Title: Proteins of the rat heart after sham surgery, on the day of operation (rows 1–311 of 933)

Hearts were taken from rats that underwent a sham operation, the control procedure for surgically induced myocardial infarction in which the chest is opened but the coronary artery is not tied off. The tissue was collected on the day of surgery and analysed as a whole-tissue lysate by label-free proteomics.

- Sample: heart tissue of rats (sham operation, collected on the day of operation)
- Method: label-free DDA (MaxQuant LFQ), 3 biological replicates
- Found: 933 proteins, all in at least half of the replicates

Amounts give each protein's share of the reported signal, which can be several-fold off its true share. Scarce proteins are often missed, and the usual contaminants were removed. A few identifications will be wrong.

Rank,Gene,Accession,Description,Amount (%)
1,Myh6,G3V885,Myosin-6,18
2,Actc1,P68035,"Actin, alpha cardiac muscle 1",6
3,Hbb,P02091,Hemoglobin subunit beta-1,2.7
4,Atp5f1b,P10719,"ATP synthase F(1) complex catalytic subunit beta, mitochondrial",2.6
5,Myl3,P16409,Myosin light chain 3,2.5
6,Atp5f1a,P15999,"ATP synthase F(1) complex subunit alpha, mitochondrial",2.3
7,Hba1,P01946,Hemoglobin subunit alpha-1/2,2.3
8,Tpm1,P04692,Tropomyosin alpha-1 chain,2.2
9,Slc25a4,Q05962,ADP/ATP translocase 1,2
10,Mb,Q9QZ76,Myoglobin,1.8
11,Aco2,Q9ER34,"Aconitate hydratase, mitochondrial",1.7
12,Myl2,P08733,"Myosin regulatory light chain 2, ventricular/cardiac muscle isoform",1.6
13,Actn2,D3ZCV0,Actinin alpha 2,1.4
14,Mybpc3,P56741,"Myosin-binding protein C, cardiac-type",1.4
15,Alb,P02770,Albumin,1.2
16,Mdh2,P04636,"Malate dehydrogenase, mitochondrial",1.2
17,Idh2,P56574,"Isocitrate dehydrogenase [NADP], mitochondrial",1.1
18,Ldhb,P42123,L-lactate dehydrogenase B chain,1.1
19,Ckm,P00564,Creatine kinase M-type,1
20,Atp2a2,P11507,Sarcoplasmic/endoplasmic reticulum calcium ATPase 2,0.99
21,Fabp3,P07483,"Fatty acid-binding protein, heart",0.97
22,Acadl,P15650,"Long-chain specific acyl-CoA dehydrogenase, mitochondrial",0.87
23,Ckmt2,P09605,"Creatine kinase S-type, mitochondrial",0.85
24,Des,P48675,Desmin,0.82
25,Tnnt2,P50753,"Troponin T, cardiac muscle",0.76
26,Uqcrc2,P32551,"Cytochrome b-c1 complex subunit 2, mitochondrial",0.63
27,Myom2,G3V7K1,Myomesin 2,0.62
28,Nnt,Q5BJZ3,"NAD(P) transhydrogenase, mitochondrial",0.6
29,Gapdh,P04797,Glyceraldehyde-3-phosphate dehydrogenase,0.59
30,Got2,P00507,"Aspartate aminotransferase, mitochondrial",0.58
31,Slc25a3,P16036,Solute carrier family 25 member 3,0.57
32,Hadha,Q64428,"Trifunctional enzyme subunit alpha, mitochondrial",0.55
33,Myh7,G3V8B0,Myosin-7,0.52
34,Cs,Q8VHF5,"Citrate synthase, mitochondrial",0.48
35,Pygm,P09812,"Glycogen phosphorylase, muscle form",0.48
36,Acaa2,P13437,"3-ketoacyl-CoA thiolase, mitochondrial",0.48
37,Ndufs1,Q66HF1,"NADH-ubiquinone oxidoreductase 75 kDa subunit, mitochondrial",0.47
38,Mdh1,O88989,"Malate dehydrogenase, cytoplasmic",0.46
39,Cox4i1,P10888,"Cytochrome c oxidase subunit 4 isoform 1, mitochondrial",0.43
40,Mt-co2,P00406,Cytochrome c oxidase subunit 2,0.43
41,Cryab,P23928,Alpha-crystallin B chain,0.42
42,Aldoa,P05065,Fructose-bisphosphate aldolase A,0.41
43,Ogdh,Q5XI78,2-oxoglutarate dehydrogenase complex component E1,0.39
44,Uqcrc1,Q68FY0,"Cytochrome b-c1 complex subunit 1, mitochondrial",0.38
45,Ldha,P04642,L-lactate dehydrogenase A chain,0.36
46,Got1,P13221,"Aspartate aminotransferase, cytoplasmic",0.36
47,Atp5pb,P19511,"ATP synthase peripheral stalk subunit b, mitochondrial",0.36
48,Cycs,P62898,"Cytochrome c, somatic",0.36
49,H4c2,P62804,Histone H4,0.35
50,A0A0G2JVQ1,A0A0G2JVQ1,,0.33
51,Pgk1,P16617,Phosphoglycerate kinase 1,0.31
52,Hadhb,Q60587,"Trifunctional enzyme subunit beta, mitochondrial",0.31
53,Acadvl,P45953,"Very long-chain specific acyl-CoA dehydrogenase, mitochondrial",0.31
54,Hist1h2bl,Q00715,Histone H2B type 1,0.3
55,Atp5f1c,P35435,"ATP synthase F(1) complex subunit gamma, mitochondrial",0.3
56,Hspa8,P63018,Heat shock cognate 71 kDa protein,0.3
57,Atp5pd,P31399,"ATP synthase peripheral stalk subunit d, mitochondrial",0.29
58,Vdac1,Q9Z2L0,Non-selective voltage-gated ion channel VDAC1,0.29
59,Sdha,Q920L2,"Succinate dehydrogenase [ubiquinone] flavoprotein subunit, mitochondrial",0.28
60,Tpi1,P48500,Triosephosphate isomerase,0.28
61,Hspd1,P63039,"60 kDa heat shock protein, mitochondrial",0.28
62,Etfa,P13803,"Electron transfer flavoprotein subunit alpha, mitochondrial",0.28
63,Tnni3,P23693,"Troponin I, cardiac muscle",0.27
64,Acat1,P17764,"Acetyl-CoA acetyltransferase, mitochondrial",0.27
65,Myom1,A0A0G2K5P5,Myomesin-1,0.26
66,Pkm,P11980,Pyruvate kinase PKM,0.26
67,Atp5po,Q06647,"ATP synthase peripheral stalk subunit OSCP, mitochondrial",0.25
68,Dlat,P08461,"Dihydrolipoyllysine-residue acetyltransferase component of pyruvate dehydrogenase complex, mitochondrial",0.25
69,H2aj/H2ac25,A9UMV8,Histone H2A.J,0.25
70,Cox5a,P11240,"Cytochrome c oxidase subunit 5A, mitochondrial",0.25
71,Etfb,Q68FU3,Electron transfer flavoprotein subunit beta,0.24
72,A0A0G2QC06,A0A0G2QC06,,0.23
73,Pdha1,P26284,"Pyruvate dehydrogenase E1 component subunit alpha, somatic form, mitochondrial",0.23
74,Acsl1,P18163,Long-chain-fatty-acid--CoA ligase 1,0.23
75,Pgam2,P16290,Phosphoglycerate mutase 2,0.22
76,Tnnc1,Q4PP99,"Troponin C, slow skeletal and cardiac muscles",0.21
77,Uqcrfs1,P20788,"Cytochrome b-c1 complex subunit Rieske, mitochondrial",0.21
78,Pdhb,P49432,"Pyruvate dehydrogenase E1 component subunit beta, mitochondrial",0.21
79,Aldh6a1,Q02253,"Methylmalonate-semialdehyde/malonate-semialdehyde dehydrogenase [acylating], mitochondrial",0.21
80,Cox6b1,D3ZSB0,Cytochrome c oxidase subunit 6B1,0.2
81,Nme2,P19804,Nucleoside diphosphate kinase B,0.2
82,Ndufv1,Q5XIH3,"NADH dehydrogenase [ubiquinone] flavoprotein 1, mitochondrial",0.18
83,Dld,Q6P6R2,"Dihydrolipoyl dehydrogenase, mitochondrial",0.18
84,Cox6c2,P11951,Cytochrome c oxidase subunit 6C-2,0.18
85,Immt,Q3KR86,MICOS complex subunit Mic60,0.18
86,Fhl2,O35115,Four and a half LIM domains protein 2,0.18
87,Oxct1,B2GV06,"Succinyl-CoA:3-ketoacid coenzyme A transferase 1, mitochondrial",0.18
88,Eno1,P04764,Alpha-enolase,0.17
89,H3-3b,Q6LED0,Histone H3.1,0.17
90,Sucla2,F1LM47,Succinyl-CoA ligase subunit beta,0.17
91,Hsp90ab1,P34058,Heat shock protein HSP 90-beta,0.17
92,Dlst,Q01205,"Dihydrolipoyllysine-residue succinyltransferase component of 2-oxoglutarate dehydrogenase complex, mitochondrial",0.17
93,Etfdh,Q6UPE1,"Electron transfer flavoprotein-ubiquinone oxidoreductase, mitochondrial",0.17
94,Cyc1,D3ZFQ8,Cytochrome c-1,0.17
95,Sod1,P07632,Superoxide dismutase [Cu-Zn],0.17
96,LOC685596,B2RYS2,Cytochrome b-c1 complex subunit 7,0.17
97,Ndufs2,Q641Y2,"NADH dehydrogenase [ubiquinone] iron-sulfur protein 2, mitochondrial",0.17
98,Hspa9,P48721,"Stress-70 protein, mitochondrial",0.16
99,Ndufs3,D3ZG43,"NADH dehydrogenase [ubiquinone] iron-sulfur protein 3, mitochondrial",0.16
100,Cox5b,P12075,"Cytochrome c oxidase subunit 5B, mitochondrial",0.16
101,P11517,P11517,Hemoglobin subunit beta-2,0.16
102,Aldh2,P11884,"Aldehyde dehydrogenase, mitochondrial",0.16
103,Actb,P60711,"Actin, cytoplasmic 1",0.15
104,Vcl,P85972,Vinculin,0.15
105,Fh,P14408,"Fumarate hydratase, mitochondrial",0.15
106,Sptan1,A0A0G2K1Y8,"Spectrin alpha chain, non-erythrocytic 1",0.15
107,Tpm3,A0A140TAF0,Tropomyosin 3,0.15
108,Ndufa9,Q5BK63,"NADH dehydrogenase [ubiquinone] 1 alpha subcomplex subunit 9, mitochondrial",0.14
109,Eef1a2,P62632,Elongation factor 1-alpha 2,0.14
110,Acads,P15651,"Short-chain specific acyl-CoA dehydrogenase, mitochondrial",0.14
111,Plec,Q6S3A0,Plectin,0.14
112,P56571,P56571,"ES1 protein homolog, mitochondrial",0.14
113,Ldb3,A0A096MJ01,LIM domain binding 3,0.13
114,Vdac2,P81155,Non-selective voltage-gated ion channel VDAC2,0.13
115,Tuba1b,Q6P9V9,Tubulin alpha-1B chain,0.13
116,Tufm,P85834,"Elongation factor Tu, mitochondrial",0.13
117,A1i3,P14046,Alpha-1-inhibitor 3,0.13
118,Atp5pf,P21571,"ATP synthase peripheral stalk subunit F6, mitochondrial",0.13
119,Ndufa4,B2RZD6,,0.13
120,Tubb4b,Q6P9T8,Tubulin beta-4B chain,0.13
121,Echs1,P14604,"Enoyl-CoA hydratase, mitochondrial",0.13
122,Atp5mf,D3ZAF6,"ATP synthase F(0) complex subunit f, mitochondrial",0.12
123,Atp5f1d,P35434,"ATP synthase F(1) complex subunit delta, mitochondrial",0.12
124,H1f2,A0A0G2K654,"H1.2 linker histone, cluster member",0.12
125,Srl,F1LWG8,Sarcalumenin,0.12
126,Atp1a1,P06685,Sodium/potassium-transporting ATPase subunit alpha-1,0.11
127,Ttn,D4A8Y1,Titin,0.11
128,Ndufv2,P19234,"NADH dehydrogenase [ubiquinone] flavoprotein 2, mitochondrial",0.11
129,Eci1,P23965,"Enoyl-CoA delta isomerase 1, mitochondrial",0.11
130,Acadm,P08503,"Medium-chain specific acyl-CoA dehydrogenase, mitochondrial",0.11
131,Ywhae,P62260,14-3-3 protein epsilon,0.11
132,Casq2,P51868,Calsequestrin-2,0.11
133,Ndufa10,Q561S0,"NADH dehydrogenase [ubiquinone] 1 alpha subcomplex subunit 10, mitochondrial",0.1
134,Sptbn1,G3V6S0,Spectrin beta chain,0.1
135,Dsp,F1LMV6,Desmoplakin,0.1
136,Pebp1,P31044,Phosphatidylethanolamine-binding protein 1,0.1
137,Nid1,F1LM84,Nidogen 1,0.1
138,Anxa6,P48037,Annexin A6,0.1
139,Hspe1,P26772,"10 kDa heat shock protein, mitochondrial",0.1
140,Sdhb,P21913,"Succinate dehydrogenase [ubiquinone] iron-sulfur subunit, mitochondrial",0.1
141,Nebl,A0A0G2JWS2,Nebulette,0.099
142,Vim,P31000,Vimentin,0.097
143,Acot2/Acot1,O55171,"Acyl-coenzyme A thioesterase 2, mitochondrial",0.096
144,Gpi,Q6P6V0,Glucose-6-phosphate isomerase,0.095
145,Hspb6,P97541,Heat shock protein beta-6,0.093
146,Prdx3,Q9Z0V6,"Thioredoxin-dependent peroxide reductase, mitochondrial",0.093
147,Cpt2,P18886,"Carnitine O-palmitoyltransferase 2, mitochondrial",0.091
148,Pygb,P53534,"Glycogen phosphorylase, brain form",0.091
149,Ndufb10,D4A0T0,NADH dehydrogenase [ubiquinone] 1 beta subcomplex subunit 10,0.09
150,Ubc/Uba52/Rps27a/…,Q63429,Polyubiquitin-C,0.09
151,Sod2,P07895,"Superoxide dismutase [Mn], mitochondrial",0.09
152,Slc25a11,P97700,Mitochondrial 2-oxoglutarate/malate carrier protein,0.089
153,Idh3a,Q99NA5,"Isocitrate dehydrogenase [NAD] subunit alpha, mitochondrial",0.089
154,Suclg1,P13086,"Succinate--CoA ligase [ADP/GDP-forming] subunit alpha, mitochondrial",0.087
155,Acsf2,Q499N5,"Medium-chain acyl-CoA ligase ACSF2, mitochondrial",0.086
156,Hadh,Q9WVK7,"Hydroxyacyl-coenzyme A dehydrogenase, mitochondrial",0.085
157,Hspg2,F1LTJ5,Heparan sulfate proteoglycan 2,0.085
158,Ndufs4,Q5XIF3,"NADH dehydrogenase [ubiquinone] iron-sulfur protein 4, mitochondrial",0.084
159,A0A0G2JTW9,A0A0G2JTW9,,0.083
160,Aifm1,Q9JM53,"Apoptosis-inducing factor 1, mitochondrial",0.082
161,Prdx2,P35704,Peroxiredoxin-2,0.081
162,Phb2,Q5XIH7,Prohibitin-2,0.081
163,Flnc,D3ZHA0,Filamin-C,0.08
164,Trim72,A0JPQ4,Tripartite motif-containing protein 72,0.079
165,Ryr2,B0LPN4,Ryanodine receptor 2,0.078
166,Cox7a2,P35171,"Cytochrome c oxidase subunit 7A2, mitochondrial",0.077
167,Csrp3,P50463,Cysteine and glycine-rich protein 3,0.077
168,Pcca,P14882,"Propionyl-CoA carboxylase alpha chain, mitochondrial",0.076
169,Lmna,P48679,Prelamin-A/C,0.076
170,Ndufa6,D4A3V2,NADH dehydrogenase [ubiquinone] 1 alpha subcomplex subunit 6,0.075
171,Lama2,F1M614,Laminin subunit alpha 2,0.074
172,Phb1,P67779,Prohibitin 1,0.073
173,Ak1,P39069,Adenylate kinase isoenzyme 1,0.072
174,Fabp4,P70623,"Fatty acid-binding protein, adipocyte",0.07
175,Hsd17b10,O70351,3-hydroxyacyl-CoA dehydrogenase type-2,0.07
176,Ndufa12,F1LXA0,NADH dehydrogenase [ubiquinone] 1 alpha subcomplex subunit 12,0.069
177,Cpt1b,Q63704,"Carnitine O-palmitoyltransferase 1, muscle isoform",0.069
178,Ech1,Q62651,"Delta(3,5)-Delta(2,4)-dienoyl-CoA isomerase, mitochondrial",0.069
179,Col6a1,D3ZUL3,Collagen alpha-1(VI) chain,0.068
180,Ndufa13,D3ZE15,NADH dehydrogenase [ubiquinone] 1 alpha subcomplex subunit 13,0.068
181,Ndufa8,A0A0G2JVL6,NADH dehydrogenase [ubiquinone] 1 alpha subcomplex subunit 8,0.067
182,Myoz2,A0A0G2KAQ5,Myozenin 2,0.067
183,Ndufs6,D3ZCZ9,"NADH dehydrogenase [ubiquinone] iron-sulfur protein 6, mitochondrial",0.066
184,Crat,Q704S8,Carnitine O-acetyltransferase,0.065
185,Idh3B,Q68FX0,"Isocitrate dehydrogenase [NAD] subunit beta, mitochondrial",0.065
186,Slc25a5,Q09073,ADP/ATP translocase 2,0.065
187,Prdx5,Q9R063,"Peroxiredoxin-5, mitochondrial",0.065
188,Eef2,P05197,Elongation factor 2,0.065
189,Slc25a12,F1LX07,"Electrogenic aspartate/glutamate antiporter SLC25A12, mitochondrial",0.064
190,Ndufb8,B2RYS8,"NADH dehydrogenase [ubiquinone] 1 beta subcomplex subunit 8, mitochondrial",0.064
191,Acss1,D3ZZN3,Acetyl-coenzyme A synthetase,0.063
192,Dmd,P11530,Dystrophin,0.062
193,Lamc1,F1MAA7,Laminin subunit gamma-1,0.061
194,Serpina1,P17475,Alpha-1-antiproteinase,0.061
195,Prdx6,O35244,Peroxiredoxin-6,0.061
196,C3,P01026,Complement C3,0.06
197,Atp5mk,Q9JJW3,"ATP synthase F(0) complex subunit k, mitochondrial",0.06
198,Eno3,P15429,Beta-enolase,0.06
199,Hk1,P05708,Hexokinase-1,0.059
200,Ndufs7,Q5RJN0,,0.059
201,Pgm1,P38652,Phosphoglucomutase-1,0.059
202,Pfkm,P47858,"ATP-dependent 6-phosphofructokinase, muscle type",0.058
203,Anxa5,P14668,Annexin A5,0.058
204,Col6a2,F1LNH3,Collagen type VI alpha 2 chain,0.057
205,Hpx,P20059,Hemopexin,0.057
206,Vdac3,Q9R1Z0,Non-selective voltage-gated ion channel VDAC3,0.056
207,Akr1b1,P07943,Aldo-keto reductase family 1 member B1,0.056
208,Uqcrq,Q7TQ16,Cytochrome b-c1 complex subunit 8,0.056
209,Prdx1,Q63716,Peroxiredoxin-1,0.056
210,Ahnak,A0A0G2JUA5,AHNAK nucleoprotein,0.056
211,Ndufa2,D3ZS58,NADH dehydrogenase [ubiquinone] 1 alpha subcomplex subunit 2,0.056
212,Gstm2,P08010,Glutathione S-transferase Mu 2,0.055
213,Cavin1,G3V8L9,Caveolae associated protein 1,0.054
214,Ndufb5,D4A565,"NADH dehydrogenase [ubiquinone] 1 beta subcomplex subunit 5, mitochondrial",0.054
215,Glud1,P10860,"Glutamate dehydrogenase 1, mitochondrial",0.053
216,Ndufa7,A9UMV9,NADH dehydrogenase [ubiquinone] 1 alpha subcomplex subunit 7,0.053
217,A1m,Q63041,Alpha-1-macroglobulin,0.053
218,Coq9,Q68FT1,"Ubiquinone biosynthesis protein COQ9, mitochondrial",0.053
219,Cox7c,P80432,"Cytochrome c oxidase subunit 7C, mitochondrial",0.053
220,Pccb,Q68FZ8,,0.051
221,Pnp,P85973,Purine nucleoside phosphorylase,0.051
222,Myh9,Q62812,Myosin-9,0.05
223,Atp5mg,Q6PDU7,"ATP synthase F(0) complex subunit g, mitochondrial",0.049
224,Decr1,Q64591,"2,4-dienoyl-CoA reductase [(3E)-enoyl-CoA-producing], mitochondrial",0.049
225,Nipsnap2,Q5RK08,Glioblastoma amplified sequence,0.048
226,Atp5me,P29419,"ATP synthase F(0) complex subunit e, mitochondrial",0.048
227,Ndufa5,Q63362,NADH dehydrogenase [ubiquinone] 1 alpha subcomplex subunit 5,0.048
228,Agl,D4AEH9,Glycogen debranching enzyme,0.047
229,Ckb,P07335,Creatine kinase B-type,0.045
230,Park7,O88767,Parkinson disease protein 7 homolog,0.045
231,Obscn,A0A0G2JUP3,"Obscurin, cytoskeletal calmodulin and titin-interacting RhoGEF",0.044
232,Vcp,P46462,Transitional endoplasmic reticulum ATPase,0.044
233,Ndufb1,P0DN35,NADH dehydrogenase [ubiquinone] 1 beta subcomplex subunit 1,0.043
234,Pdlim5,Q62920,PDZ and LIM domain protein 5,0.043
235,Lamb1,D3ZQN7,Laminin subunit beta-1,0.043
236,Anxa2,Q07936,Annexin A2,0.043
237,Fgb,P14480,Fibrinogen beta chain,0.043
238,Acta1,P68136,"Actin, alpha skeletal muscle",0.043
239,Ndrg2,Q8VBU2,Protein NDRG2,0.043
240,Cd36,Q07969,Platelet glycoprotein 4,0.042
241,Eprs1,Q6TXE9,Bifunctional glutamate/proline--tRNA ligase,0.042
242,Chchd3,D3ZUX5,Coiled-coil-helix-coiled-coil-helix domain containing 3,0.042
243,Slc25a20,P97521,Mitochondrial carnitine/acylcarnitine carrier protein,0.041
244,Ivd,P12007,"Isovaleryl-CoA dehydrogenase, mitochondrial",0.041
245,Hprt1,P27605,Hypoxanthine-guanine phosphoribosyltransferase,0.04
246,Ndufs8,B0BNE6,"NADH dehydrogenase [ubiquinone] iron-sulfur protein 8, mitochondrial",0.04
247,Bdh1,P29147,"D-beta-hydroxybutyrate dehydrogenase, mitochondrial",0.04
248,Fth1,P19132,Ferritin heavy chain,0.04
249,Ndufb4,F1LPG5,NADH dehydrogenase [ubiquinone] 1 beta subcomplex subunit 4,0.04
250,Fga,P06399,Fibrinogen alpha chain,0.039
251,Eci2,Q5XIC0,Enoyl-CoA delta isomerase 2,0.039
252,Acad9,B1WC61,"Complex I assembly factor ACAD9, mitochondrial",0.038
253,Actn4,Q9QXQ0,Alpha-actinin-4,0.038
254,Uqcrh,Q5M9I5,"Cytochrome b-c1 complex subunit 6, mitochondrial",0.038
255,Hsdl2,Q4V8F9,Hydroxysteroid dehydrogenase-like protein 2,0.037
256,Cltc,P11442,Clathrin heavy chain 1,0.036
257,Ppia,P10111,Peptidyl-prolyl cis-trans isomerase A,0.036
258,Pgam1,P25113,Phosphoglycerate mutase 1,0.036
259,D3Z874,D3Z874,,0.036
260,Serpina3l,A0A0G2JYK0,Serpin family A member 3N,0.036
261,Slc25a13,F1LZW6,"Electrogenic aspartate/glutamate antiporter SLC25A13, mitochondrial",0.034
262,Hspb1,P42930,Heat shock protein beta-1,0.034
263,Suclg2,F1LPV8,Succinyl-CoA ligase subunit beta,0.034
264,Hibadh,P29266,"3-hydroxyisobutyrate dehydrogenase, mitochondrial",0.034
265,Gpx1,P04041,Glutathione peroxidase 1,0.034
266,Myh14,F1LNF0,Myosin heavy chain 14,0.034
267,Tgm2,Q9WVJ6,Protein-glutamine gamma-glutamyltransferase 2,0.034
268,Pdia3,P11598,Protein disulfide-isomerase A3,0.033
269,Col1a1,P02454,Collagen alpha-1(I) chain,0.033
270,Ndufb11,D4A7L4,"NADH dehydrogenase [ubiquinone] 1 beta subcomplex subunit 11, mitochondrial",0.033
271,Hspa5,P06761,Endoplasmic reticulum chaperone BiP,0.033
272,Mpc2,P38718,Mitochondrial pyruvate carrier 2,0.033
273,Mccc2,Q5XIT9,"Methylcrotonoyl-CoA carboxylase beta chain, mitochondrial",0.032
274,Coq8a,Q5BJQ0,"Atypical kinase COQ8A, mitochondrial",0.032
275,Samm50,Q6AXV4,Sorting and assembly machinery component 50 homolog,0.032
276,Mtch2,A0A0G2K459,Mitochondrial carrier 2,0.031
277,Ywhaz,P63102,14-3-3 protein zeta/delta,0.031
278,Calm3/Calm2/Calm1,P0DP31,Calmodulin-3,0.03
279,Ndufs5,B5DEL8,NADH dehydrogenase [ubiquinone] iron-sulfur protein 5,0.03
280,Pdhx,A0A0G2JZH8,Dihydrolipoamide acetyltransferase component of pyruvate dehydrogenase complex,0.03
281,Ndufb3l1,M0RA24,NADH dehydrogenase [ubiquinone] 1 beta subcomplex subunit 3,0.029
282,LOC683884,D3ZF13,Acyl carrier protein,0.028
283,Idh3g,P41565,"Isocitrate dehydrogenase [NAD] subunit gamma 1, mitochondrial",0.028
284,A0A0G2K8Q8,A0A0G2K8Q8,,0.028
285,Dhrs4,Q8VID1,Dehydrogenase/reductase SDR family member 4,0.028
286,Ndufb9,B2RYW3,NADH dehydrogenase [ubiquinone] 1 beta subcomplex subunit 9,0.028
287,Mccc1,Q5I0C3,"Methylcrotonoyl-CoA carboxylase subunit alpha, mitochondrial",0.028
288,Ndufb7,D3ZLT1,NADH dehydrogenase [ubiquinone] 1 beta subcomplex subunit 7,0.028
289,Bcat2,O35854,"Branched-chain-amino-acid aminotransferase, mitochondrial",0.028
290,Mt-nd5,P11661,NADH-ubiquinone oxidoreductase chain 5,0.027
291,Maoa,P21396,Amine oxidase [flavin-containing] A,0.027
292,Selenbp1,Q8VIF7,Methanethiol oxidase,0.026
293,Jup,Q6P0K8,Junction plakoglobin,0.026
294,Ahsg,P24090,Alpha-2-HS-glycoprotein,0.026
295,Hhatl,D4A9P9,Hedgehog acyltransferase-like,0.026
296,Sdhc,Q641Z9,"Succinate dehydrogenase cytochrome b560 subunit, mitochondrial",0.025
297,Lrpprc,Q5SGE0,"Leucine-rich PPR motif-containing protein, mitochondrial",0.025
298,Pkp2,F1M7L9,Plakophilin-2,0.025
299,Opa1,Q2TA68,"Dynamin-like GTPase OPA1, mitochondrial",0.025
300,Macrod1,Q8K4G6,ADP-ribose glycohydrolase MACROD1,0.025
301,Bsg,P26453,Basigin,0.024
302,Ndufb6,D3ZZ21,,0.024
303,Hnrnpa2b1,A7VJC2,Heterogeneous nuclear ribonucleoproteins A2/B1,0.024
304,Ehd1,Q641Z6,EH domain-containing protein 1,0.024
305,Fgg,P02680,Fibrinogen gamma chain,0.024
306,Cox6a1,P10818,"Cytochrome c oxidase subunit 6A1, mitochondrial",0.023
307,Msn,O35763,Moesin,0.023
308,Ca1,B0BNN3,Carbonic anhydrase 1,0.023
309,Adssl1,M0R629,Adenylosuccinate synthetase isozyme 1,0.023
310,Dbi,P11030,Acyl-CoA-binding protein,0.023
311,Col1a2,P02466,Collagen alpha-2(I) chain,0.022

Cardiac myosin heavy chain (Myh6) and cardiac actin lead the list, followed by ATP synthase, the ventricular myosin light chains, the ADP/ATP translocase, myoglobin, creatine kinases and enzymes of the citric acid cycle and fatty acid oxidation. Together these reflect the heart's contractile and oxidative-energy profile. Hemoglobin and albumin come from blood held in the tissue rather than from cardiomyocytes.